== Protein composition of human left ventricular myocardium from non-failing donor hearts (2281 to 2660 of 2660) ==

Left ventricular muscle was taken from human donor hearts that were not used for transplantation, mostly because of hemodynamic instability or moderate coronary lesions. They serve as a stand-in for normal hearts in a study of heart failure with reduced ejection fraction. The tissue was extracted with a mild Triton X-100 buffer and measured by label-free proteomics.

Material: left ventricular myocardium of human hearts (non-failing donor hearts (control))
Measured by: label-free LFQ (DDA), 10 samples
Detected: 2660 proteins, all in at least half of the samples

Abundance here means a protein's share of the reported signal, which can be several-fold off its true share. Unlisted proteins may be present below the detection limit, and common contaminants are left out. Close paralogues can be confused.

HK2 [P52789]: 9.7 ppm, found in 9 of 10; SNCG [O76070]: 9.7 ppm, found in 6 of 10; SRP54 [P61011]: 9.7 ppm, found in 7 of 10; OTUD6B [Q8N6M0]: 9.7 ppm, found in 6 of 10; SLIRP [Q9GZT3]: 9.7 ppm, found in 8 of 10; ADO [Q96SZ5]: 9.6 ppm, found in 9 of 10; SULT1A1/SULT1A2 [P50225]: 9.6 ppm, found in 8 of 10; CA4 [P22748]: 9.6 ppm, found in 8 of 10; DNM3 [Q9UQ16]: 9.6 ppm, found in 6 of 10; CNN3 [Q15417]: 9.6 ppm, found in 8 of 10; PRKAG1 [P54619]: 9.6 ppm; SYNE2 [Q8WXH0]: 9.6 ppm, found in 7 of 10; ERGIC2 [Q96RQ1]: 9.6 ppm, found in 6 of 10; UNG [P13051]: 9.6 ppm, found in 8 of 10; ATRN [O75882]: 9.6 ppm; H4C1 [P62805]: 9.5 ppm, found in 7 of 10; YBX1 [P67809]: 9.5 ppm, found in 7 of 10; MRPL24 [Q96A35]: 9.5 ppm, found in 7 of 10.
THAP4 [Q8WY91]: 9.5 ppm, found in 6 of 10; TTC19 [Q6DKK2]: 9.5 ppm, found in 7 of 10; MPP1 [Q00013]: 9.5 ppm, found in 7 of 10; TOMM20 [Q15388]: 9.5 ppm, found in 8 of 10; NEXN [Q0ZGT2]: 9.4 ppm, found in 7 of 10; ASPN [Q9BXN1]: 9.4 ppm, found in 8 of 10; GBA1 [P04062]: 9.3 ppm, found in 6 of 10; PCBD2 [Q9H0N5]: 9.3 ppm, found in 6 of 10; MYOF [Q9NZM1]: 9.3 ppm; FAM185A [Q8N0U4]: 9.3 ppm, found in 8 of 10; MYL9 [P24844]: 9.3 ppm, found in 5 of 10; C1R [P00736]: 9.3 ppm, found in 9 of 10; CFHR1 [Q03591]: 9.3 ppm, found in 6 of 10; THTPA [Q9BU02]: 9.3 ppm, found in 9 of 10; MRPS16 [Q9Y3D3]: 9.3 ppm, found in 7 of 10; MARCKS [P29966]: 9.2 ppm, found in 8 of 10; CTPS2 [Q9NRF8]: 9.2 ppm, found in 8 of 10; IMPDH2 [P12268]: 9.2 ppm, found in 8 of 10.
SRP72 [O76094]: 9.2 ppm, found in 6 of 10; CISD3 [P0C7P0]: 9.1 ppm, found in 7 of 10; FGGY [Q96C11]: 9.1 ppm, found in 9 of 10; ARHGAP17 [Q68EM7]: 9 ppm, found in 6 of 10; FAM210B [Q96KR6]: 9 ppm; EIF3J [O75822]: 9 ppm, found in 6 of 10; ABRAXAS2 [Q15018]: 9 ppm; TBCD [Q9BTW9]: 9 ppm, found in 9 of 10; VPS26C [O14972]: 9 ppm, found in 7 of 10; PURB [Q96QR8]: 8.9 ppm, found in 9 of 10; RPS12 [P25398]: 8.9 ppm, found in 8 of 10; MRPS18B [Q9Y676]: 8.9 ppm, found in 8 of 10; LPGAT1 [Q92604]: 8.9 ppm, found in 7 of 10; TOR1AIP2 [Q8NFQ8]: 8.9 ppm; PPP1R3G [B7ZBB8]: 8.9 ppm, found in 7 of 10; DHRS1 [Q96LJ7]: 8.8 ppm, found in 7 of 10; INPP1 [P49441]: 8.8 ppm, found in 7 of 10; ADPRH [P54922]: 8.6 ppm, found in 6 of 10.
SORT1 [Q99523]: 8.6 ppm, found in 5 of 10; CLIC2 [O15247]: 8.6 ppm, found in 6 of 10; SAE1 [Q9UBE0]: 8.6 ppm, found in 8 of 10; ATP6V1E1 [P36543]: 8.6 ppm, found in 5 of 10; FGF1 [P05230]: 8.5 ppm, found in 9 of 10; SNX27 [Q96L92]: 8.5 ppm, found in 8 of 10; DFFA [O00273]: 8.4 ppm, found in 5 of 10; DTYMK [P23919]: 8.4 ppm, found in 8 of 10; TJP1 [Q07157]: 8.4 ppm, found in 7 of 10; CD5L [O43866]: 8.4 ppm, found in 7 of 10; THNSL1 [Q8IYQ7]: 8.4 ppm, found in 9 of 10; HBS1L [Q9Y450]: 8.4 ppm; CYP2J2 [P51589]: 8.4 ppm, found in 8 of 10; PABPC1 [P11940]: 8.4 ppm, found in 7 of 10; TNC [P24821]: 8.3 ppm, found in 8 of 10; GUSB [P08236]: 8.3 ppm, found in 7 of 10; DCTN5 [Q9BTE1]: 8.3 ppm, found in 5 of 10; LZIC [Q8WZA0]: 8.3 ppm, found in 7 of 10.
USP24 [Q9UPU5]: 8.3 ppm, found in 9 of 10; NUDT14 [O95848]: 8.3 ppm, found in 6 of 10; DCAF6 [Q58WW2]: 8.2 ppm, found in 7 of 10; MRC2 [Q9UBG0]: 8.2 ppm, found in 5 of 10; RDH11 [Q8TC12]: 8.2 ppm, found in 9 of 10; HPR [P00739]: 8.2 ppm, found in 5 of 10; COMMD4 [Q9H0A8]: 8.2 ppm, found in 6 of 10; PPP1R14C [Q8TAE6]: 8.1 ppm, found in 7 of 10; UBLCP1 [Q8WVY7]: 8.1 ppm, found in 5 of 10; PLXNB2 [O15031]: 8.1 ppm, found in 5 of 10; AKT2 [P31751]: 8.1 ppm, found in 6 of 10; SLC3A2 [P08195]: 8.1 ppm, found in 6 of 10; FRY [Q5TBA9]: 8.1 ppm, found in 7 of 10; FUBP1 [Q96AE4]: 8.1 ppm, found in 7 of 10; CNPY2 [Q9Y2B0]: 8 ppm, found in 6 of 10; ARIH2 [O95376]: 8 ppm, found in 5 of 10; CBX1 [P83916]: 8 ppm, found in 7 of 10; EXOC6B [Q9Y2D4]: 8 ppm, found in 6 of 10.
CDV3 [Q9UKY7]: 8 ppm, found in 6 of 10; GNAI3 [P08754]: 7.9 ppm, found in 7 of 10; CERT1 [Q9Y5P4]: 7.9 ppm, found in 6 of 10; SPART [Q8N0X7]: 7.9 ppm, found in 8 of 10; STARD10 [Q9Y365]: 7.9 ppm, found in 6 of 10; RPS13 [P62277]: 7.8 ppm, found in 6 of 10; F12 [P00748]: 7.8 ppm, found in 6 of 10; FBLN2 [P98095]: 7.8 ppm, found in 5 of 10; DMPK [Q09013]: 7.8 ppm, found in 9 of 10; GSTT2B/GSTT2 [P0CG30]: 7.8 ppm, found in 7 of 10; UBQLN2 [Q9UHD9]: 7.8 ppm, found in 8 of 10; SSR1 [P43307]: 7.7 ppm, found in 5 of 10; ASL [P04424]: 7.7 ppm, found in 9 of 10; MTRF1L [Q9UGC7]: 7.7 ppm, found in 7 of 10; RAB3GAP2 [Q9H2M9]: 7.6 ppm, found in 8 of 10; TBC1D9B [Q66K14]: 7.6 ppm, found in 6 of 10; TRIP10 [Q15642]: 7.6 ppm, found in 7 of 10; AP3M1 [Q9Y2T2]: 7.6 ppm, found in 7 of 10.
SLC44A2 [Q8IWA5]: 7.6 ppm, found in 9 of 10; SND1 [Q7KZF4]: 7.5 ppm, found in 6 of 10; FBLIM1 [Q8WUP2]: 7.5 ppm, found in 7 of 10; CLINT1 [Q14677]: 7.5 ppm; BPGM [P07738]: 7.5 ppm, found in 6 of 10; CLIC6 [Q96NY7]: 7.5 ppm, found in 7 of 10; WASL [O00401]: 7.5 ppm, found in 6 of 10; UBAP2L [Q14157]: 7.5 ppm, found in 8 of 10; WDR82 [Q6UXN9]: 7.4 ppm, found in 8 of 10; NTPCR [Q9BSD7]: 7.4 ppm, found in 9 of 10; SMTN [P53814]: 7.4 ppm, found in 5 of 10; AP2A1 [O95782]: 7.4 ppm, found in 6 of 10; PHKA2 [P46019]: 7.4 ppm, found in 5 of 10; HDLBP [Q00341]: 7.4 ppm, found in 5 of 10; AP1G1 [O43747]: 7.4 ppm, found in 6 of 10; FBN1 [P35555]: 7.4 ppm; RPS3A [P61247]: 7.3 ppm, found in 6 of 10; MMP24OS [A0A0U1RRL7]: 7.3 ppm, found in 6 of 10.
ENPP4/ENPP7 [Q9Y6X5]: 7.3 ppm, found in 7 of 10; PRKAA1 [Q13131]: 7.3 ppm, found in 6 of 10; ANO6 [Q4KMQ2]: 7.2 ppm, found in 6 of 10; MOB2 [Q70IA6]: 7.2 ppm, found in 9 of 10; MRPL48 [Q96GC5]: 7.2 ppm, found in 7 of 10; SIL1 [Q9H173]: 7.1 ppm, found in 9 of 10; SEC62 [Q99442]: 7.1 ppm, found in 8 of 10; CHMP2A [O43633]: 7.1 ppm, found in 7 of 10; ABCF1 [Q8NE71]: 7.1 ppm, found in 8 of 10; SQSTM1 [Q13501]: 7.1 ppm, found in 6 of 10; GBF1 [Q92538]: 7 ppm; USP19 [O94966]: 7 ppm, found in 7 of 10; CYGB [Q8WWM9]: 7 ppm, found in 7 of 10; PSMB9 [P28065]: 7 ppm, found in 9 of 10; YES1 [P07947]: 6.9 ppm; LTF [P02788]: 6.9 ppm, found in 7 of 10; MRPL9 [Q9BYD2]: 6.9 ppm, found in 7 of 10; UPF1 [Q92900]: 6.9 ppm, found in 9 of 10.
ANKMY2 [Q8IV38]: 6.9 ppm, found in 5 of 10; MTUS2 [Q5JR59]: 6.9 ppm, found in 8 of 10; AARSD1 [Q9BTE6]: 6.9 ppm, found in 8 of 10; PI4KA [P42356]: 6.8 ppm, found in 8 of 10; LIMS2 [Q7Z4I7]: 6.8 ppm, found in 6 of 10; IST1 [P53990]: 6.7 ppm, found in 9 of 10; NQO1 [P15559]: 6.7 ppm, found in 6 of 10; SPCS2 [Q15005]: 6.7 ppm, found in 9 of 10; LGALS7 [P47929]: 6.7 ppm, found in 8 of 10; NUDT8 [Q8WV74]: 6.6 ppm, found in 5 of 10; G3BP1 [Q13283]: 6.6 ppm, found in 5 of 10; DNAJA1 [P31689]: 6.6 ppm, found in 5 of 10; STUB1 [Q9UNE7]: 6.6 ppm, found in 5 of 10; TMED5 [Q9Y3A6]: 6.5 ppm, found in 7 of 10; MRPL49 [Q13405]: 6.5 ppm, found in 7 of 10; HGS [O14964]: 6.5 ppm, found in 6 of 10; IFIT5 [Q13325]: 6.5 ppm, found in 7 of 10; GLIPR2 [Q9H4G4]: 6.4 ppm, found in 6 of 10.
RANBP6 [O60518]: 6.4 ppm, found in 6 of 10; RASA1 [P20936]: 6.3 ppm, found in 6 of 10; GLB1 [P16278]: 6.3 ppm, found in 6 of 10; Uncharacterized protein FLJ45252 (Q6ZSR9): 6.3 ppm, found in 6 of 10; MRPS7 [Q9Y2R9]: 6.3 ppm, found in 6 of 10; PBXIP1 [Q96AQ6]: 6.3 ppm, found in 6 of 10; TNPO3 [Q9Y5L0]: 6.3 ppm, found in 8 of 10; VWF [P04275]: 6.3 ppm, found in 9 of 10; LMOD2 [Q6P5Q4]: 6.3 ppm, found in 6 of 10; TES [Q9UGI8]: 6.3 ppm, found in 8 of 10; PACS1 [Q6VY07]: 6.3 ppm, found in 9 of 10; PLVAP [Q9BX97]: 6.3 ppm, found in 5 of 10; CAPG [P40121]: 6.3 ppm, found in 5 of 10; FARS2 [O95363]: 6.3 ppm, found in 9 of 10; PXDN [Q92626]: 6.2 ppm, found in 6 of 10; DBN1 [Q16643]: 6.2 ppm, found in 6 of 10; DNAJC13 [O75165]: 6.2 ppm, found in 6 of 10; RRBP1 [Q9P2E9]: 6.2 ppm, found in 9 of 10.
PPFIBP1 [Q86W92]: 6.2 ppm, found in 5 of 10; EXOC1 [Q9NV70]: 6.1 ppm, found in 5 of 10; CCDC127 [Q96BQ5]: 6.1 ppm, found in 7 of 10; KIF21A [Q7Z4S6]: 6.1 ppm, found in 7 of 10; SCN5A [Q14524]: 6.1 ppm, found in 9 of 10; WASHC2A [Q641Q2]: 6.1 ppm, found in 6 of 10; IRF6 [O14896]: 6 ppm, found in 6 of 10; AP3D1 [O14617]: 6 ppm, found in 8 of 10; SMAP1 [Q8IYB5]: 6 ppm, found in 5 of 10; HNRNPM [P52272]: 6 ppm, found in 6 of 10; PDAP1 [Q13442]: 6 ppm, found in 6 of 10; SEC24B [O95487]: 6 ppm, found in 8 of 10; UBE2Z [Q9H832]: 6 ppm, found in 9 of 10; GOLGA4 [Q13439]: 5.9 ppm, found in 6 of 10; SEPTIN4 [O43236]: 5.9 ppm, found in 5 of 10; SNX12 [Q9UMY4]: 5.9 ppm, found in 7 of 10; ACP6 [Q9NPH0]: 5.9 ppm, found in 6 of 10; MTARC1 [Q5VT66]: 5.9 ppm, found in 9 of 10.
OSGEP [Q9NPF4]: 5.9 ppm, found in 9 of 10; ADCK5 [Q3MIX3]: 5.9 ppm, found in 6 of 10; BZW1 [Q7L1Q6]: 5.9 ppm, found in 6 of 10; STING1 [Q86WV6]: 5.8 ppm, found in 6 of 10; ABI3BP [Q7Z7G0]: 5.8 ppm, found in 7 of 10; H2AC14/H2AC12/H2AJ/… [Q99878]: 5.8 ppm, found in 5 of 10; PIGK [Q92643]: 5.8 ppm, found in 9 of 10; RPS11 [P62280]: 5.7 ppm, found in 7 of 10; TRNT1 [Q96Q11]: 5.7 ppm, found in 5 of 10; TJP2 [Q9UDY2]: 5.7 ppm, found in 8 of 10; LAGE3 [Q14657]: 5.7 ppm, found in 6 of 10; AARS2 [Q5JTZ9]: 5.7 ppm, found in 7 of 10; TBCEL [Q5QJ74]: 5.6 ppm, found in 5 of 10; RNF7 [Q9UBF6]: 5.6 ppm, found in 5 of 10; DNAJC7 [Q99615]: 5.6 ppm, found in 7 of 10; RGN [Q15493]: 5.6 ppm, found in 5 of 10; QSOX1 [O00391]: 5.6 ppm, found in 6 of 10; SH3GLB2 [Q9NR46]: 5.6 ppm, found in 5 of 10.
RPL15 [P61313]: 5.6 ppm, found in 7 of 10; IQGAP2 [Q13576]: 5.6 ppm, found in 6 of 10; PFDN1 [O60925]: 5.5 ppm, found in 7 of 10; HDDC3 [Q8N4P3]: 5.5 ppm, found in 8 of 10; RPS15A [P62244]: 5.5 ppm, found in 5 of 10; MAP1LC3A [Q9H492]: 5.5 ppm, found in 5 of 10; SPCS3 [P61009]: 5.4 ppm, found in 5 of 10; HNRNPAB [Q99729]: 5.4 ppm, found in 5 of 10; DDX17 [Q92841]: 5.4 ppm, found in 6 of 10; BUB3 [O43684]: 5.4 ppm, found in 7 of 10; RAC2 [P15153]: 5.4 ppm, found in 6 of 10; MRPS23 [Q9Y3D9]: 5.2 ppm, found in 6 of 10; CPA4 [Q9UI42]: 5.2 ppm, found in 5 of 10; RBX1 [P62877]: 5.2 ppm, found in 7 of 10; RABGAP1 [Q9Y3P9]: 5.2 ppm, found in 6 of 10; ROCK1 [Q13464]: 5.2 ppm, found in 8 of 10; PPIH [O43447]: 5.1 ppm, found in 7 of 10; LTBP2 [Q14767]: 5.1 ppm, found in 7 of 10.
NLN [Q9BYT8]: 5.1 ppm, found in 6 of 10; DPYSL4 [O14531]: 5.1 ppm, found in 6 of 10; PSMB8 [P28062]: 5.1 ppm, found in 7 of 10; SCPEP1 [Q9HB40]: 5 ppm; TPMT [P51580]: 5 ppm, found in 7 of 10; FAM114A1 [Q8IWE2]: 5 ppm, found in 5 of 10; ISCA1 [Q9BUE6]: 5 ppm, found in 5 of 10; MTHFD2L [Q9H903]: 5 ppm, found in 5 of 10; TIAL1 [Q01085]: 5 ppm, found in 6 of 10; CD93 [Q9NPY3]: 5 ppm, found in 5 of 10; SEPTIN5 [Q99719]: 5 ppm, found in 7 of 10; ACE2 [Q9BYF1]: 5 ppm, found in 6 of 10; SARNP [P82979]: 4.9 ppm, found in 6 of 10; CHMP7 [Q8WUX9]: 4.9 ppm, found in 5 of 10; LUC7L2/LUC7L [Q9Y383]: 4.9 ppm, found in 6 of 10; ATP6V1C1 [P21283]: 4.9 ppm, found in 6 of 10; MAP1A [P78559]: 4.8 ppm, found in 9 of 10; G3BP2 [Q9UN86]: 4.8 ppm, found in 6 of 10.
EHBP1L1 [Q8N3D4]: 4.8 ppm, found in 5 of 10; EGLN1 [Q9GZT9]: 4.8 ppm, found in 7 of 10; HCFC1 [P51610]: 4.8 ppm, found in 5 of 10; CCDC43 [Q96MW1]: 4.8 ppm, found in 5 of 10; PLIN2 [Q99541]: 4.8 ppm, found in 7 of 10; PRKCD [Q05655]: 4.8 ppm, found in 5 of 10; PIR [O00625]: 4.7 ppm, found in 5 of 10; NUDCD3 [Q8IVD9]: 4.7 ppm, found in 8 of 10; ATP11A [P98196]: 4.7 ppm, found in 5 of 10; EIF2B4 [Q9UI10]: 4.7 ppm, found in 6 of 10; CLPP [Q16740]: 4.7 ppm, found in 5 of 10; HSCB [Q8IWL3]: 4.6 ppm, found in 5 of 10; CCDC141 [Q6ZP82]: 4.6 ppm, found in 7 of 10; OAT [P04181]: 4.6 ppm, found in 7 of 10; FAM3C [Q92520]: 4.5 ppm, found in 7 of 10; IFI16 [Q16666]: 4.5 ppm, found in 5 of 10; NUDCD2 [Q8WVJ2]: 4.5 ppm, found in 7 of 10; PLOD1 [Q02809]: 4.4 ppm, found in 7 of 10.
MAGED2 [Q9UNF1]: 4.4 ppm, found in 5 of 10; MRPS15 [P82914]: 4.3 ppm, found in 8 of 10; RPL4 [P36578]: 4.3 ppm, found in 5 of 10; ENDOG [Q14249]: 4.3 ppm, found in 6 of 10; DCTN3 [O75935]: 4.3 ppm, found in 5 of 10; GIT2 [Q14161]: 4.3 ppm, found in 5 of 10; TPRKB [Q9Y3C4]: 4.3 ppm, found in 6 of 10; QKI [Q96PU8]: 4.3 ppm, found in 6 of 10; SLC12A4 [Q9UP95]: 4.2 ppm, found in 8 of 10; PGGT1B [P53609]: 4.2 ppm, found in 7 of 10; NCK2 [O43639]: 4.2 ppm, found in 9 of 10; DYNLL1 [P63167]: 4.2 ppm, found in 5 of 10; PGPEP1 [Q9NXJ5]: 4.2 ppm, found in 8 of 10; CEBPZOS [A8MTT3]: 4.1 ppm, found in 5 of 10; MVD [P53602]: 4.1 ppm, found in 5 of 10; SLC2A1 [P11166]: 4.1 ppm, found in 6 of 10; TNKS1BP1 [Q9C0C2]: 4.1 ppm, found in 5 of 10; MTDH [Q86UE4]: 4.1 ppm, found in 7 of 10.
EXOC3 [O60645]: 4.1 ppm, found in 5 of 10; LGALSL [Q3ZCW2]: 4 ppm, found in 5 of 10; AKAP1 [Q92667]: 4 ppm, found in 7 of 10; MOCS1 [Q9NZB8]: 4 ppm, found in 5 of 10; MRPS11 [P82912]: 4 ppm, found in 5 of 10; COL1A2 [P08123]: 4 ppm, found in 5 of 10; MRPS2 [Q9Y399]: 4 ppm, found in 5 of 10; PIGS [Q96S52]: 4 ppm, found in 6 of 10; DPP4 [P27487]: 4 ppm, found in 7 of 10; ACOX3 [O15254]: 4 ppm, found in 5 of 10; TRIM72 [Q6ZMU5]: 3.9 ppm, found in 5 of 10; CHDH [Q8NE62]: 3.9 ppm, found in 5 of 10; MRPL13 [Q9BYD1]: 3.9 ppm, found in 5 of 10; SPON1 [Q9HCB6]: 3.9 ppm, found in 5 of 10; PAM16 [Q9Y3D7]: 3.9 ppm, found in 5 of 10; BTD [P43251]: 3.9 ppm, found in 8 of 10; MPDU1 [O75352]: 3.8 ppm, found in 5 of 10; LETMD1 [Q6P1Q0]: 3.7 ppm, found in 6 of 10.
HYI [Q5T013]: 3.7 ppm, found in 5 of 10; BABAM1 [Q9NWV8]: 3.7 ppm, found in 5 of 10; RNF14 [Q9UBS8]: 3.7 ppm, found in 6 of 10; DLG1 [Q12959]: 3.7 ppm, found in 5 of 10; EMD [P50402]: 3.6 ppm, found in 6 of 10; PSMG1 [O95456]: 3.6 ppm, found in 7 of 10; AGPAT1 [Q99943]: 3.6 ppm, found in 7 of 10; CLTB [P09497]: 3.6 ppm, found in 8 of 10; CCDC93 [Q567U6]: 3.5 ppm, found in 5 of 10; CTNND1 [O60716]: 3.5 ppm, found in 5 of 10; APIP [Q96GX9]: 3.5 ppm, found in 5 of 10; EXOC4 [Q96A65]: 3.5 ppm, found in 5 of 10; STX18 [Q9P2W9]: 3.4 ppm, found in 6 of 10; UQCC6 [Q69YU5]: 3.4 ppm, found in 9 of 10; PEX19 [P40855]: 3.3 ppm, found in 7 of 10; ENOSF1 [Q7L5Y1]: 3.3 ppm, found in 5 of 10; GOLIM4 [O00461]: 3.3 ppm, found in 5 of 10; GGH [Q92820]: 3.3 ppm, found in 5 of 10.
PHGDH [O43175]: 3.2 ppm, found in 6 of 10; PCDH7 [O60245]: 3.1 ppm, found in 5 of 10; RCSD1 [Q6JBY9]: 3.1 ppm, found in 6 of 10; EFNB1 [P98172]: 3.1 ppm, found in 5 of 10; SPARCL1 [Q14515]: 3 ppm, found in 5 of 10; AIDA [Q96BJ3]: 2.9 ppm, found in 6 of 10; EEFSEC [P57772]: 2.9 ppm, found in 5 of 10; NCDN [Q9UBB6]: 2.9 ppm, found in 5 of 10; IGSF8 [Q969P0]: 2.8 ppm, found in 7 of 10; IGFALS [P35858]: 2.8 ppm, found in 5 of 10; DCAF11 [Q8TEB1]: 2.7 ppm, found in 5 of 10; SRR [Q9GZT4]: 2.6 ppm, found in 5 of 10; EOGT [Q5NDL2]: 2.6 ppm, found in 5 of 10; CAB39L [Q9H9S4]: 2.6 ppm, found in 5 of 10; RABGGTB [P53611]: 2.6 ppm, found in 5 of 10; INSR [P06213]: 2.6 ppm, found in 6 of 10; PMM2 [O15305]: 2.5 ppm, found in 5 of 10; HMGN2/HMGN3 [P05204]: 2.5 ppm, found in 5 of 10.
CHCHD6 [Q9BRQ6]: 2.5 ppm, found in 5 of 10; PLCL2 [Q9UPR0]: 2.4 ppm, found in 5 of 10; XIRP2 [A4UGR9]: 2.4 ppm, found in 5 of 10; COL28A1 [Q2UY09]: 2.4 ppm, found in 6 of 10; ACAD11 [Q709F0]: 2.4 ppm, found in 6 of 10; GATB [O75879]: 2.3 ppm, found in 5 of 10; MTFMT [Q96DP5]: 2.3 ppm, found in 5 of 10; AEBP1 [Q8IUX7]: 2.3 ppm, found in 6 of 10; TCEAL3/TCEAL5 [Q969E4]: 2.3 ppm, found in 7 of 10; CKAP4 [Q07065]: 2.2 ppm, found in 5 of 10; DNAJB1 [P25685]: 2.2 ppm, found in 7 of 10; MBOAT7 [Q96N66]: 2.2 ppm, found in 5 of 10; HEATR5A [Q86XA9]: 2.1 ppm, found in 5 of 10; METTL26 [Q96S19]: 2.1 ppm, found in 5 of 10; MFAP5 [Q13361]: 2.1 ppm, found in 5 of 10; RPL18 [Q07020]: 2 ppm, found in 5 of 10; PCNP [Q8WW12]: 2 ppm, found in 5 of 10; ATP13A1 [Q9HD20]: 2 ppm, found in 5 of 10.
PLXNA1 [Q9UIW2]: 1.9 ppm, found in 5 of 10; MRRF [Q96E11]: 1.8 ppm, found in 5 of 10; PPIC [P45877]: 1.8 ppm, found in 6 of 10; HACD1 [B0YJ81]: 1.8 ppm, found in 5 of 10; MYH10 [P35580]: 1.8 ppm, found in 6 of 10; MALSU1 [Q96EH3]: 1.8 ppm, found in 8 of 10; ENAH [Q8N8S7]: 1.7 ppm, found in 5 of 10; CSNK1A1/CSNK1A1L [P48729]: 1.7 ppm, found in 5 of 10; LMO7 [Q8WWI1]: 1.7 ppm, found in 5 of 10; EFTUD2 [Q15029]: 1.7 ppm, found in 5 of 10; XPOT [O43592]: 1.6 ppm, found in 5 of 10; SLC66A2 [Q8N2U9]: 1.5 ppm, found in 6 of 10; SF1 [Q15637]: 1.4 ppm, found in 5 of 10; NINJ1 [Q92982]: 1.3 ppm, found in 5 of 10; ANKS1A [Q92625]: 1.2 ppm, found in 5 of 10; BID [P55957]: 1 ppm, found in 6 of 10; CSRP2 [Q16527]: 0.95 ppm, found in 6 of 10; FN1 [P02751]: 0.95 ppm.
SLC27A3 [Q5K4L6]: 0.92 ppm, found in 6 of 10; MYH11 [P35749]: 0.76 ppm, found in 7 of 10.